# btuE – Glutathione peroxidase in Rhizobium favelukesii [W6RKA6]

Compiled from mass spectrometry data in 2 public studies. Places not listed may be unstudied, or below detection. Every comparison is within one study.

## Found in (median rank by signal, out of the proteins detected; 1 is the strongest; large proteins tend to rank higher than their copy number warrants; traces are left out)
cultured cells [#430 of 3300 (1 study)]

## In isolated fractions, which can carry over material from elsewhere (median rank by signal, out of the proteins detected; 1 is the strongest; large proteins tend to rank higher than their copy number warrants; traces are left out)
cultured cells, membranes [#470 of 2800 (1 study)]
cultured cells, cytosol [#450 of 1800 (1 study)]